**SM 34:0;O3**

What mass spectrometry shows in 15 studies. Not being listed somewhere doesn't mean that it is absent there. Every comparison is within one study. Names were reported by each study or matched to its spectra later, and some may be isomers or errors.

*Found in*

- liver (Mus musculus) — 3 studies
- blood plasma (Homo sapiens) — 2 studies
- brain (Mus musculus) — 2 studies
- skeletal muscle (Danio rerio) — 1 study
- tongue (Homo sapiens) — 1 study
- aortic valve (Homo sapiens) — 1 study
- U2OS cells (Homo sapiens) — 1 study
- MIA PaCa-2 cells (Homo sapiens) — 1 study
- blood (Homo sapiens) — 1 study
- adrenal gland (Mus musculus) — 1 study
- brown adipose tissue (Mus musculus) — 1 study
- ear skin (Mus musculus) — 1 study
- feces (Mus musculus) — 1 study
- kidney (Mus musculus) — 1 study
- small intestine (Mus musculus) — 1 study
- heart (Mus musculus) — 1 study
- blood plasma (Mus musculus) — 1 study
- lung (Mus musculus) — 1 study
- bone marrow-derived macrophages (Mus musculus) — 1 study
- blood plasma (Rattus norvegicus) — 1 study
- kidney (Rattus norvegicus) — 1 study
- lung (Rattus norvegicus) — 1 study
- liver (Rattus norvegicus) — 1 study

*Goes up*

- tricuspid aortic valve tissue from female patients with fibro-calcific aortic valve disease | fibrotic vs mildly diseased section | 3.6× (n=6)
- tricuspid aortic valve tissue from female patients with fibro-calcific aortic valve disease | calcific vs mildly diseased section | 3.9× (n=6)
- tricuspid aortic valve tissue from male patients with fibro-calcific aortic valve disease | calcific vs mildly diseased section | 2.1× (n=8)
- heart of 75-day-old mice | high fat diet vs control diet, in CHCHD10 S55L heterozygous mice | 2.4× (n=8)
- heart of 75-day-old mice | high fat diet vs control diet, in wild-type mice | 2× (n=8)

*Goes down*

- heart of 75-day-old mice | CHCHD10 S55L mutant vs wild type, both on control diet | 1.6× (n=8)